Homo sapiens CBP80/20-dependent translation initiation factor (CTIF) [O43310]

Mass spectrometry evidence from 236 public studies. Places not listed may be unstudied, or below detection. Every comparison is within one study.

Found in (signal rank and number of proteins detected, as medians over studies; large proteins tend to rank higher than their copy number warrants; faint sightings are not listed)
  mesangial cells; no. 1300 of 6800 (1 study)
  foreskin fibroblasts; no. 1500 of 7200 (1 study)
  LX-2 cells; no. 1600 of 7300 (2 studies, 1300 to 1900)
  MRC-5 cells (Homo sapiens with Simian adenovirus Y25 with Severe acute respiratory syndrome coronavirus 2); no. 1600 of 5900 (1 study)
  MRC-5 cells; no. 1800 of 5900 (1 study)
  kidney tubular epithelial cells; no. 2300 of 9200 (1 study)
  1BR3-hTERT cells; no. 2200 of 7400 (1 study)
  iPSC-derived neuronal cells; no. 2300 of 7600 (1 study)
  blood outgrowth endothelial cells; no. 2400 of 8300 (1 study)
  iPSC-derived dopaminergic neurons; no. 2500 of 8800 (1 study)
  bone marrow mesenchymal stromal cells; no. 2100 of 5800 (1 study)
  hepatic stellate cells; no. 2200 of 6400 (1 study)
  liver endothelial cells; no. 2600 of 8400 (1 study)
  cardiac endothelial cells; no. 2600 of 8400 (1 study)
  skin fibroblasts; no. 2200 of 5800 (2 studies, 1700 to 2600)
  iPSC-derived neural cells; no. 2600 of 8300 (1 study)
  lung endothelial cells; no. 2700 of 8500 (1 study)
  HFFF-TERT fibroblasts; no. 2400 of 6900 (2 studies, 2300 to 2600)
  HFFF-TERT fibroblasts (Homo sapiens with Vaccinia virus); no. 2500 of 6900 (2 studies, 2300 to 2600)
  HFFF-TERT fibroblasts (Homo sapiens with Human betaherpesvirus 5); no. 2500 of 7000 (2 studies, 2300 to 2700)
  neurons; no. 2300 of 5800 (1 study)
  aortic endothelial cells; no. 2800 of 8600 (1 study)
  temporal cortex; no. 2200 of 5300 (1 study)
  kidney endothelial cells; no. 2800 of 8500 (1 study)
  thoracic aorta; no. 2600 of 6800 (1 study)
  ARPE-19 cells; no. 2600 of 6600 (2 studies, 2400 to 2700)
  cancer-associated fibroblasts; no. 2600 of 6700 (2 studies, 2300 to 2900)
  fibroblasts (Homo sapiens with Murine respirovirus); no. 2700 of 7300 (1 study)
  iPSC-derived neurons; no. 2600 of 6600 (3 studies, 2500 to 3700)
  TIG-3 cells; no. 2600 of 6700 (1 study)
  pluripotent stem cell-derived neurons; no. 2100 of 4100 (1 study)
  HFF-1 cells; no. 2400 of 5400 (3 studies, 1800 to 3600)
  brain endothelial cells; no. 3100 of 8500 (1 study)
  synovial fibroblasts; no. 2600 of 6000 (1 study)
  cholangiocytes; no. 2900 of 7500 (1 study)
  BJ fibroblasts; no. 1700 of 2500 (1 study)
  double-positive cells; no. 2600 of 5800 (1 study)
  midbrain organoids; no. 2700 of 6300 (1 study)
  JJN-3 cells; no. 3200 of 8400 (1 study)
  induced neurons; no. 3000 of 7600 (3 studies, 2800 to 3800)
  cardiac fibroblasts; no. 2200 of 3900 (1 study)
  HFFF-TERT fibroblasts (Homo sapiens with human cytomegalovirus); no. 3000 of 7300 (1 study)
  lung microvascular endothelial cells; no. 2400 of 4600 (1 study)
  NALM-6 cells; no. 3200 of 8100 (1 study)
  AC16 cells (Homo sapiens with Severe acute respiratory syndrome coronavirus 2); no. 2300 of 4400 (1 study)
  BJ-5ta cells; no. 2900 of 6400 (1 study)
  brain; no. 3000 of 6300 (1 study)
  HUVEC; no. 3500 of 8500 (3 studies, 3300 to 4400)
  MDA-MB-468 cells; no. 4000 of 11000 (1 study)
  fibroblasts; no. 3200 of 6800 (5 studies, 2700 to 4400)
  dental pulp stem cells; no. 2500 of 4400 (1 study)
  fibroblasts (Homo sapiens with Human betaherpesvirus 5); no. 3200 of 6900 (1 study)
  subcutaneous adipose tissue; no. 2700 of 4800 (2 studies, 2200 to 3200)
  iPSC-derived astrocytes (Homo sapiens with JC polyomavirus); no. 3500 of 7600 (1 study)
  HEK293T cells (Homo sapiens with Severe acute respiratory syndrome coronavirus 2); no. 2900 of 5200 (1 study)
  brain organoids (Homo sapiens with Oropouche virus); no. 2900 of 5200 (1 study)
  cardiac organoids; no. 3300 of 6600 (1 study)
  mesenchymal stem cells; no. 3400 of 6900 (2 studies, 2400 to 4500)
  LM2 cells; no. 3600 of 7400 (1 study)
  hTERT RPE-1 cells; no. 3700 of 7800 (2 studies, 2700 to 4600)
  iPSC-derived cortical neurons; no. 3100 of 5500 (2 studies, 2200 to 4100)
  MEG-01 cells; no. 3600 of 7300 (2 studies, 2800 to 4400)
  placenta barrier model; no. 3600 of 7000 (1 study)
  SUM159PT cells; no. 3400 of 6400 (3 studies, 2700 to 4200)
  endothelial colony forming cells; no. 4000 of 8300 (1 study)
  D283 Med cells; no. 4300 of 9600 (1 study)
  fibroblasts (Homo sapiens with human cytomegalovirus); no. 3600 of 6600 (1 study)
  LPS141 cells; no. 4000 of 8200 (1 study)
  bronchial epithelial cells; no. 3300 of 5500 (1 study)
  SH-SY5Y cells; no. 4000 of 8000 (10 studies, middle half 3700 to 4300)
  breast tumor; no. 3700 of 6700 (1 study)
  coronary artery endothelial cells; no. 3100 of 4800 (1 study)
  telencephalic organoids; no. 3500 of 5900 (1 study)
  granulosa cells; no. 3400 of 5700 (1 study)
  valve interstitial cells; no. 4000 of 7600 (1 study)
  neural progenitor cells; no. 3500 of 5700 (1 study)
  embryoid bodies; no. 3900 of 7200 (1 study)
  HT-1080 cells; no. 4200 of 8500 (2 studies, 4000 to 4500)
  A549 cells; no. 4200 of 8100 (7 studies, 3100 to 6400)
  SaOS-2 cells; no. 3800 of 7000 (1 study)
  MDA-MB-231 cells; no. 4400 of 9300 (5 studies, 2800 to 5900)
  iPSC-derived retinal pigment epithelium; no. 4000 of 7600 (1 study)
  KCNR cells; no. 4300 of 8700 (1 study)
  HMC3 cells; no. 4200 of 8200 (1 study)
  liver spheroids; no. 3600 of 5900 (1 study)
  NCI-H660 cells; no. 4500 of 9500 (1 study)
  BLM cells; no. 4100 of 7700 (1 study)
  HFFF2 cells; no. 3800 of 6700 (1 study)
  KBM-7 cells; no. 4100 of 7500 (1 study)
  HFF-1 cells (Homo sapiens with Human betaherpesvirus 5); no. 3300 of 5100 (1 study)
  luminal progenitor cells; no. 3600 of 5800 (1 study)
  hepatocytes; no. 3400 of 5100 (1 study)
  NCI-H1975 cells; no. 4300 of 7900 (1 study)
  glioma stem cells; no. 4000 of 7000 (1 study)
  bronchial epithelial cells (Homo sapiens with Severe acute respiratory syndrome coronavirus 2); no. 3500 of 5400 (1 study)
  iPSC-derived midbrain dopaminergic neurons; no. 4000 of 6800 (2 studies)
  pancreatic tumor; no. 4400 of 8200 (2 studies, 4100 to 4700)
  bronchial epithelial cells (Homo sapiens with Severe acute respiratory syndrome-related coronavirus); no. 3600 of 5400 (1 study)
  cancer cell lines; no. 4200 of 7300 (1 study)
  HAP1 cells; no. 4700 of 9000 (2 studies, 3700 to 5600)
  medulloblastoma tumor; no. 4500 of 8300 (1 study)
  gingival fibroblasts (Homo sapiens with Human alphaherpesvirus 1); no. 3500 of 5200 (1 study)
  cultured adipocytes; no. 3800 of 6000 (1 study)
  dermal microvascular endothelial cells; no. 4000 of 6700 (2 studies, 3600 to 4500)
  embryonic stem cells; no. 4800 of 9300 (2 studies, 4600 to 5000)
  urothelial cells (Homo sapiens with BK polyomavirus); no. 4300 of 7500 (1 study)
  medulloblastoma; no. 4400 of 7700 (2 studies)
  MAST109 cells; no. 4700 of 8700 (1 study)
  HEK293T cells; no. 4400 of 7800 (11 studies, middle half 3700 to 5500)
  MCF7 cells; no. 4600 of 8400 (2 studies, 3900 to 5300)
  RKO cells; no. 4200 of 7000 (1 study)
  urothelial cells; no. 4400 of 7500 (1 study)
  Jurkat cells; no. 4400 of 7700 (3 studies, 3900 to 6300)
  K562 cells; no. 4600 of 8200 (3 studies, 3900 to 5700)
  IMR-90 cells; no. 4400 of 7500 (1 study)
  SK-MEL-147 cells; no. 4500 of 8000 (1 study)
  NCI-H929 cells; no. 4700 of 8500 (1 study)
  iPSC-derived endothelial cells; no. 4200 of 6700 (1 study)
  U2OS cells; no. 4600 of 8100 (4 studies, 2400 to 5500)
  retinal pigment epithelium; no. 4300 of 7100 (1 study)
  RCC4 cells; no. 4100 of 6300 (1 study)
  dermal fibroblasts; no. 3900 of 5800 (5 studies, 2600 to 4600)
  H1299 cells; no. 4500 of 7500 (2 studies, 4000 to 5000)
  induced pluripotent stem cells; no. 4600 of 7500 (2 studies, 4300 to 4800)
  left ventricle; no. 4300 of 6700 (2 studies)
  prostate cancer organoids; no. 4500 of 7100 (1 study)
  HepG2 cells; no. 4900 of 8200 (7 studies, 1700 to 5500)
  liver sinusoidal endothelial cells; no. 4500 of 6800 (1 study)
  GAMG cells; no. 4600 of 7000 (2 studies, 4400 to 4700)
  osteoblasts; no. 4600 of 7100 (1 study)
  BT-474 cells; no. 4900 of 8000 (2 studies, 4000 to 5800)
  Mast97 cells; no. 5100 of 8700 (1 study)
  Calu-3 cells (Homo sapiens with Severe acute respiratory syndrome coronavirus 2); no. 4700 of 7400 (1 study)
  GSC456 glioblastoma stem cells; no. 4600 of 7000 (1 study)
  A-498 cells; no. 4700 of 7400 (1 study)
  white matter; no. 4600 of 6900 (1 study)
  LP-1 cells; no. 5000 of 8100 (1 study)
  liver; no. 4800 of 7500 (2 studies, 4300 to 5300)
  metastatic pancreatic ductal adenocarcinoma tumor; no. 4700 of 7000 (1 study)
  LS180 cells; no. 5900 of 11000 (1 study)
  prefrontal cortex; no. 5200 of 8500 (1 study)
  organotypic epidermis; no. 4600 of 6700 (1 study)
  1321N1 cells; no. 5900 of 11000 (1 study)
  T-ALL cells; no. 4900 of 7500 (1 study)
  A375 cells; no. 5300 of 8500 (2 studies, 5100 to 5500)
  HEK293 cells; no. 5400 of 8700 (5 studies, 4100 to 5900)
  PC-3 cells; no. 5100 of 7700 (2 studies, 4400 to 5900)
  NCI-H2030 cells; no. 5200 of 7900 (1 study)
  iPSC-derived macrophages; no. 5600 of 9100 (1 study)
  BE(2)-C cells; no. 5100 of 7400 (1 study)
  articular chondrocytes; no. 5000 of 7200 (1 study)
  SK-MEL-28 cells; no. 6300 of 11000 (1 study)
  HMy2.C1R cells; no. 5300 of 7700 (1 study)
  lentoid bodies; no. 5600 of 8700 (1 study)
  OPM-2 cells; no. 5500 of 8100 (1 study)
  DLD-1 cells; no. 5900 of 9300 (2 studies, 5400 to 6300)
  HEK293 Flp-In cells; no. 5600 of 8400 (1 study)
  iPSC-derived cardiomyocytes; no. 6400 of 11000 (1 study)
  HCT116 cells; no. 5800 of 9000 (3 studies, 5400 to 6800)
  HaCaT cells; no. 5700 of 8400 (1 study)
  trophectoderm-like cells; no. 5800 of 8600 (1 study)
  cultured cancer cells; no. 5800 of 8300 (1 study)
  Huh7 cells; no. 6600 of 11000 (1 study)
  Merkel cell carcinoma xenograft tumor (Homo sapiens with Mus musculus); no. 6900 of 11000 (1 study)

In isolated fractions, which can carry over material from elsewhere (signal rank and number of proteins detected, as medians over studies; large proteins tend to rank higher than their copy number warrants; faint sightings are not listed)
  fibroblasts, cytosol; no. 980 of 6100 (1 study)
  fibroblasts, cytosol (Homo sapiens with Murine respirovirus); no. 1100 of 5900 (1 study)
  fibroblasts, organelles (Homo sapiens with Murine respirovirus); no. 2000 of 6700 (1 study)

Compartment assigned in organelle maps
  cytosol; HEK293 cells, SGBS adipocytes
  nucleus (UniProt gives cytoplasm and perinuclear region); CFBE41o- cells

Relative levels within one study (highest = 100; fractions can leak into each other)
  HCC1569 cells 100, BT-549 cells 78, HCC70 cells 76, HCC1187 cells 74, down to LCC2 cells 38
  SUM149PT cells 100, HCC1143 cells 92, BT-20 cells 80, MDA-MB-157 cells 67, down to MCF7 cells 36
  HCC2157 cells 100, HCC1599 cells 74, BT-549 cells 58, MDA-MB-468 cells 57, down to HCC1937 cells 38
  hepatic stellate cells 100, hepatocytes 24, liver sinusoidal endothelial cells 14, Kupffer cells 4
  foreskin fibroblasts 100, embryoid bodies 28, induced pluripotent stem cells 23
  foreskin fibroblasts 100, embryonic stem cells 40, embryoid bodies 40
  foreskin fibroblasts 100, embryoid bodies 40, embryonic stem cells 33
  COG-LL-355h cells 100, A3 cells 86, ALL-PO cells 74, P12-ICHIKAWA cells 74, down to PEER cells 11
  LPS141 cells 100, BLM cells 88, NCI-H1975 cells 85, SK-MEL-147 cells 71, down to MCF7 cells 14

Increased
  human A549 lung adenocarcinoma cells; bleomycin (60 ug/mL, 72 h) vs DMSO control: 1.5x (n=5)
  human A549-ACE2 cells; SARS-CoV-2 infection (24 h) vs uninfected: 1.3x (n=2)
  human ASC/TERT1 adipose-derived mesenchymal stem cells carrying an empty vector; osteogenic induction for 14 days vs growth medium (day 0), mock control cells: 1.5x (n=3)
  human ASC/TERT1 adipose-derived mesenchymal stem cells carrying a control shRNA vector; osteogenic induction for 14 days vs growth medium (day 0), control shRNA cells: 1.7x (n=3)
  primary B cells isolated from human peripheral blood and cultured; EBV infection (2 days) vs uninfected: 1.8x (n=3)
  primary B cells isolated from human peripheral blood and cultured; EBV infection (4 days) vs uninfected: 2x (n=3)
  primary B cells isolated from human peripheral blood and cultured; EBV infection (7 days) vs uninfected: 1.9x (n=3)
  primary B cells isolated from human peripheral blood and cultured; EBV infection (14 days) vs uninfected: 1.9x (n=3)
  human neural stem cells differentiated in culture for 14 days vs human neural stem cells in culture; 14 days of differentiation (PBS) vs undifferentiated: 3x (n=3)
  human HCC827 lung adenocarcinoma cells; gefitinib-resistant HCC827/GR vs parental HCC827: 3x (n=3)
  human HCT116 colorectal cancer cells; BRG1 knockout after 8 months vs early time point: 1.6x (n=2)
  human HEK293 cells; FLAG-UPF3A overexpression vs wild type: quantified only in UPF3A overexpression (n=4)
  human HEK293 cells; ATP5F1B knockout vs wild type: 1.6x (n=3)
  human hiPSC-derived Ngn2-induced neurons vs human hiPSCs; Ngn2-induced neurons (18 days) vs hiPSCs: 71x (n=2)
  H9 human embryonic stem cells differentiating into induced neurons by NGN2 induction; day 8 vs day 0 of neuronal differentiation: 1.6x (n=2)
  H9 human embryonic stem cells differentiating into induced neurons by NGN2 induction; day 10 vs day 0 of neuronal differentiation: 1.9x (n=2)
  H9 human embryonic stem cells differentiating into induced neurons by NGN2 induction; day 12 vs day 0 of neuronal differentiation: 1.6x (n=2)
  human iPSC-derived cells carrying doxycycline-inducible NGN2, cultured feeder-free; day 7 of neuronal induction vs undifferentiated iPSCs: 7.2x (n=3)
  human iPSC-derived cells carrying doxycycline-inducible NGN2, cultured feeder-free; day 14 of neuronal induction vs undifferentiated iPSCs: 6.1x (n=3)
  human iPSC-derived endothelial cells vs human induced pluripotent stem cells; iPSC-derived endothelial cells (day 21) vs undifferentiated iPSCs: 4.9x (n=3)
  human induced pluripotent stem cells differentiated into keratinocytes in culture; day 17 of differentiation vs day 0: 2.5x (n=5)
  human KOLF2.1J iPSCs differentiated into neurons in culture; day 7 of neuronal differentiation vs undifferentiated iPSCs: 3.4x (n=5)
  human KOLF2.1J iPSCs differentiated into neurons in culture; day 10 of neuronal differentiation vs undifferentiated iPSCs: 5.8x (n=5)
  human KOLF2.1J iPSCs differentiated into neurons in culture; day 14 of neuronal differentiation vs undifferentiated iPSCs: 6.5x (n=5)
  human KOLF2.1J iPSCs differentiated into neurons in culture; day 21 of neuronal differentiation vs undifferentiated iPSCs: 5.7x (n=5)
  human KOLF2.1J iPSCs differentiated into neurons in culture; day 28 of neuronal differentiation vs undifferentiated iPSCs: 5.5x (n=5)
  human Ff-I01 iPSCs differentiated into hepatocyte-like cells in 2D culture; day 4 of differentiation vs day 0 iPSCs: 2.1x (n=2)
  human Ff-I01 iPSCs differentiated into hepatocyte-like cells in 2D culture; day 11 of differentiation vs day 0 iPSCs: 1.6x (n=3)
  human JMSU1 bladder cancer cells; erdafitinib-resistant vs parental: 1.9x (n=3)
  human LUHMES cells differentiated towards neurons in culture; day 15 of differentiation vs day 0, wild type: 3.1x (n=3)
  human MDA-MB-231 breast cancer cells; palbociclib (7 days) vs DMSO, in serum-containing medium: 1.8x (n=2)
  human MDA-MB-231 breast cancer cells; palbociclib (7 days) vs DMSO, serum-free medium for the last 24 h: 1.7x (n=3)
  human ReNcell neural stem cells differentiated into neurons; day 18 vs day 0 of neuronal induction, 2D culture: 1.6x (n=2)
  human SH-SY5Y neuroblastoma cells; differentiated vs undifferentiated, wild type: 4.2x (n=3)
  human SH-SY5Y neuroblastoma cells; FT671 vs DMSO, undifferentiated: 1.6x (n=3)
  human naive pluripotent stem cells differentiated in 2D culture toward trophectoderm; 2% DMSO vs N2B27 medium without DMSO: 2.2x

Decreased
  human 22Rv1 prostate cancer cells vs human RWPE-1 benign prostate epithelial cells; 22Rv1 prostate cancer cells vs benign RWPE-1 cells, both in MEM: 1.9x (n=3)
  adipocytes differentiated in culture from stromal vascular fraction cells of human subcutaneous adipose tissue; rosiglitazone vs solvent control: 1.8x (n=7)
  human HEK293T cells; chronic heat stress 39 °C for 1 day vs 37 °C, wild type: 1.6x (n=3)
  human HEK293T cells; chronic heat stress 39 °C for 4 days vs 37 °C, wild type: 1.6x (n=3)
  human HEK293T cells; MG132 vs DMSO in cysteine-free medium: 1.5x (n=4)
  human HEK293T cells; MLN4924 vs DMSO in cysteine-free medium: 1.8x (n=4)
  human HFF-1 foreskin fibroblasts; HCMV infection (48 h) vs mock, in wild-type cells: 2.1x (n=4)
  human HFF-1 foreskin fibroblasts; HCMV infection (72 h) vs mock, in wild-type cells: 2x (n=4)
  human HFF-1 foreskin fibroblasts; HCMV infection (72 h) vs mock, in ZAP knockout cells: 2.2x (n=4)
  H9 human embryonic stem cells differentiating into induced neurons by NGN2 induction; day 1 vs day 0 of neuronal differentiation: 1.4x (n=2)
  H9 human embryonic stem cells differentiating into induced neurons by NGN2 induction; day 4 vs day 0 of neuronal differentiation: 1.5x (n=2)
  human induced pluripotent stem cells 201B7 vs human dermal fibroblasts HDF1388 in culture; iPSC 201B7 vs parental dermal fibroblasts: 2.9x (n=3)
  human iPSC-derived (KOLF2.1J) neurons differentiated for 21 days; H1N1 (MOI 5, 5 days) vs mock infection: 1.9x (n=3)
  human iPSC-derived (KOLF2.1J) neurons differentiated for 21 days; HSV-1 (MOI 0.1, 5 days) vs mock infection: 1.6x (n=3)
  human iPSC-derived (KOLF2.1J) neurons differentiated for 21 days; HSV-1 (MOI 1, 5 days) vs mock infection: 1.7x (n=3)
  human iPSC-derived (KOLF2.1J) neurons differentiated for 21 days; HSV-1 (MOI 5, 5 days) vs mock infection: 2x (n=3)
  human Jurkat T cells; activation for 18 h vs unstimulated: 1.6x (n=3)
  human LNCaP prostate cancer cells vs human RWPE-1 benign prostate epithelial cells; LNCaP prostate cancer cells vs benign RWPE-1 cells, both in MEM: quantified only in RWPE-1 MEM (n=3)
  human MCF7 breast cancer cells; long-term estrogen-deprived (LTED) cells in their own estrogen-free medium vs parental cells in normal medium: 2.2x (n=3)
  human MCF7 breast cancer cells; tamoxifen-resistant (TAMR) cells with 4-hydroxytamoxifen vs parental cells in normal medium: 1.7x (n=3)
  human MCF7 breast cancer cells; long-term estrogen deprivation vs parental regular medium: 3.5x (n=3)
  human PANC-1 pancreatic cancer cells; PRLX-93936 (500 nM, 10 h) vs DMSO: 1.5x (n=3)
  human PaTu-8988T pancreatic cancer cells; 5 uM brequinar (24 h) vs DMSO: 1.5x (n=3)
  neurons differentiated from human pluripotent stem cells; fragile X syndrome vs control: 1.8x (n=4)
  primary human hepatocytes in culture; diclofenac (6 h) vs untreated: 1.8x (n=3)
  in vitro differentiated human SGBS adipocytes; rosiglitazone vs DMSO (8 days): 1.8x (n=3)
  human SH-SY5Y neuroblastoma cells; differentiation for 10 days vs undifferentiated, wild type: 1.6x (n=3)
  chromatin fraction of human U2OS cells; H2O2 (60 min) vs untreated: quantified only in untreated (n=4)
  human UM-Chor1 chordoma cells expressing Cas9; TBXT-inhibiting DARPin D4 vs control DARPin E3_5, both with non-targeting sgRNA: 1.5x (n=3)
  human UM-Chor1 chordoma cells expressing Cas9; TBXT-inhibiting DARPin D4 vs control DARPin E3_5, both with IGFBP3 knockout: 1.5x (n=3)
  tissue-engineered human veins; reconditioning with whole blood vs decellularized: 1.7x (n=15)

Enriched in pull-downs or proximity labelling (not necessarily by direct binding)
  streptavidin pull-downs from human HEK293T (Flp-In T-REx 293) cells with tetracycline-induced expression of the biotin ligase BirA*, grown with biotin; PSMA4-BirA* pull-down vs BirA* alone: 2.7x (n=4)
  BioID streptavidin pull-downs from human HEK293T cells; TRMT112-BirA* pull-down vs BirA* alone: 4.4x (n=5)
  BioID streptavidin pull-downs from human HEK293T cells; TRMT112-BirA* pull-down vs eGFP-BirA*: 3.3x (n=5)
  streptavidin BioID pull-downs from human LX-2 hepatic stellate cells; BirA-TAZ pull-down vs BirA empty: 2.3x (n=3)
  streptavidin pull-downs of biotinylated proteins from human U87-MG cells expressing doxycycline-induced MX2 constructs with TurboID; MX2-TurboID fusion vs TurboID released from MX2 (T2A control), both infected with HSV-1: 2.3x (n=4)

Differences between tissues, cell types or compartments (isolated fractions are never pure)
  Homo sapiens; primary adipocytes vs stromal vascular fraction: 3.9x higher (n=7)
  Homo sapiens; blood outgrowth endothelial cells vs umbilical vein endothelial cells, both untreated: 1.6x higher (n=3)
  Homo sapiens; cancer-associated fibroblasts vs cancer cell lines: 5x higher (n=3)
  Homo sapiens; fibroblasts vs iPSCs: 4.3x higher (n=3)
  Homo sapiens; foreskin fibroblasts vs H9 embryonic stem cells: 2.5x higher (n=3)
  Homo sapiens; foreskin fibroblasts vs HS980 embryonic stem cells: 2.9x higher (n=3)
  Homo sapiens; hepatic stellate cells vs hepatocytes: 3.5x higher (n=3)
  Homo sapiens; hSYN1::dTomato+ neurons vs SOX2::EGFP+ progenitors at day 40: 1.8x higher (n=3)
  Homo sapiens; hSYN1::dTomato+ neurons vs SOX2::EGFP+ progenitors at day 90: 1.4x higher (n=3)
  Homo sapiens; hSYN1::dTomato+ neurons vs SOX2::EGFP+ progenitors at day 120: 1.4x higher (n=3)
  Homo sapiens; whole adipose tissue vs stromal vascular fraction: 3x higher (n=7)

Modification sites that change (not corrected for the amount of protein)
  S18 phosphorylation (O43310): human OVCAR5 ovarian cancer cells; cisplatin for 24 h vs untreated, V5 control cells: 1.5x lower (n=4)
  S18 phosphorylation (O43310): differentiated human SGBS adipocytes at day 12 vs human SGBS preadipocytes; differentiated adipocytes (solvent) vs preadipocytes: 2.6x lower (n=4)
  S299 phosphorylation (O43310): human BT-474 cells; 10% serum (10 min) vs untreated: 2.1x higher (n=4)
  S299 phosphorylation (O43310): human cardiac myocytes (HCM) in culture; 10% serum (10 min) vs untreated: 1.7x higher (n=4)
  S299 phosphorylation (O43310): human coronary artery endothelial cells in culture; VEGFA (15 min) vs untreated: 4.6x higher (n=4)
  S299 phosphorylation (O43310): human DLD-1 cells; 10% serum (10 min) vs untreated: 2.4x higher (n=4)
  S299 phosphorylation (O43310): human HaCaT cells; 10% serum (10 min) vs untreated: 3.1x higher (n=4)
  S299 phosphorylation (O43310): human Jurkat T cells; activation for 15 min vs unstimulated: 1.8x higher (n=3)
  S299 phosphorylation (O43310): human ML-1 cells; 10% serum (10 min) vs untreated: 1.6x higher (n=4)
  S299 phosphorylation (O43310): human RPE1 epithelial cells; DYRK1B-SFB overexpression (doxycycline, 36 h) vs DYRK1B control line: 1.3x lower (n=2)
  S299 phosphorylation (O43310): human T24 bladder cancer cells; hypoxia and glucose deprivation vs normoxia and glucose-replete: 2.1x lower (n=3)
  S299 phosphorylation (O43310): human WM239a melanoma cells stably expressing BRAF V600E; trametinib (1 µM, 2 h) vs DMSO: 3.3x lower (n=4)
  S328 phosphorylation (O43310): washed blood platelets from healthy adult volunteers; CRP-XL (10 µg/ml, 5 min) vs resting: 3.4x higher (n=5)
  S328 phosphorylation (O43310): human cardiac myocytes (HCM) in culture; 10% serum (10 min) vs untreated: 6.5x lower (n=4)
  S328 phosphorylation (O43310): human retinal pigment epithelial cells; okadaic acid vs untreated: 1.7x higher (n=3)